Phosphoribosylformylglycinamidine synthase subunit PurL (purL), Staphylococcus aureus [Q2FZJ0]

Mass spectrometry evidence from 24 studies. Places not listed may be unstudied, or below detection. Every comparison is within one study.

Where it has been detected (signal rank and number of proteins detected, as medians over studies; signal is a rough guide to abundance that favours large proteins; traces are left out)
  cultured cells; rank 450 of 1400 (18 studies, middle half 200 to 720)

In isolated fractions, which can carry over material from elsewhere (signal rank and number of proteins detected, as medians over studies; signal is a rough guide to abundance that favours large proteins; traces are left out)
  cultured cells, cytoplasm; rank 120 of 730 (1 study)
  cultured cells, cell surface; rank 140 of 560 (1 study)

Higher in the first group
  A549 cell infection environment vs TSB medium — ciprofloxacin-resistant Staphylococcus aureus (strain NCTC 8325 background) — 14× (n=3)
  A549 cell infection environment vs TSB medium — ciprofloxacin-sensitive Staphylococcus aureus (strain NCTC 8325 background) — 6× (n=3)
  monensin-resistant mutant 1 vs susceptible parent strain — Staphylococcus aureus USA300 JE2 strains grown in Mueller-Hinton broth — 5.2× (n=2)
  monensin-resistant mutant 2 vs susceptible parent strain — Staphylococcus aureus USA300 JE2 strains grown in Mueller-Hinton broth — 2.5× (n=2)
  monensin-resistant mutant 3 vs susceptible parent strain — Staphylococcus aureus USA300 JE2 strains grown in Mueller-Hinton broth — 2.4× (n=2)
  monensin-resistant mutant 4 vs susceptible parent strain — Staphylococcus aureus USA300 JE2 strains grown in Mueller-Hinton broth — 2.6× (n=2)
  growth on bovine serum vs growth on BHI — Staphylococcus aureus JE2 (MRSA) cultures grown on agar — 440× (n=5)
  growth in milk vs growth on BHI — Staphylococcus aureus JE2 (MRSA) cultures grown on agar — 97× (n=5)
  TiO2 nanotube surface vs plain 3D-printed titanium surface — Staphylococcus aureus NCTC 8325 bacteria adhered to 3D-printed Ti-6Al-4V ELI surfaces for 8 h — 6.7× (n=3)

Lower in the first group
  pooled human serum (2 h) vs RPMI 1640 medium (2 h) — Staphylococcus aureus strain BPH2760 cultured cells — 2.1× (n=6)
  pooled human serum (2 h) vs RPMI 1640 medium (2 h) — Staphylococcus aureus strain BPH2819 cultured cells — 5.5× (n=6)
  nanopillar surface NW-850-5 vs smooth titanium control surface — Staphylococcus aureus Newman cells recovered from titanium discs after 24 h — 1.8× (n=3)
  crizotinib (0.5x MIC, 1 h) vs untreated — S. aureus Newman cultured in TSB — 2.1× (n=3)
  crizotinib (0.5x MIC, 2 h) vs untreated — S. aureus Newman cultured in TSB — 3.3× (n=3)
  3.13 µM I16 vs DMSO, exponential phase — Staphylococcus aureus NCTC 8325 cultures in exponential growth phase — 1.8× (n=3)
  3.13 µM I16 vs DMSO, stationary phase — Staphylococcus aureus NCTC 8325 cultures in stationary growth phase — 2.7× (n=3)
  500 µM 2,2-dipyridyl (6 h) vs untreated — Staphylococcus aureus USA300 LAC wild-type cells grown in TSB — 3.9× (n=3)
  6 µM L15 (5 h) vs DMSO — Staphylococcus aureus USA300 Lac (JE2) cells — 2.7× (n=4)
  6 h vs 3 h of growth — secreted proteins from Staphylococcus aureus USA300 LAC cultures grown in TSB — 1.6× (n=4)
  16 h vs 3 h of growth — secreted proteins from Staphylococcus aureus USA300 LAC cultures grown in TSB — 2.5× (n=4)
  growth in milk vs growth on bovine serum — Staphylococcus aureus JE2 (MRSA) cultures grown on agar — 3.4× (n=5)

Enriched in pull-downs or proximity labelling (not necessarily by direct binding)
  3 µM L15 probe vs DMSO — Staphylococcus aureus USA300 Lac (JE2) cells, UV-irradiated, biotin-clicked and streptavidin-enriched — 2.2× (n=4)
  6 µM L15 probe vs DMSO — Staphylococcus aureus USA300 Lac (JE2) cells, UV-irradiated, biotin-clicked and streptavidin-enriched — 4× (n=4)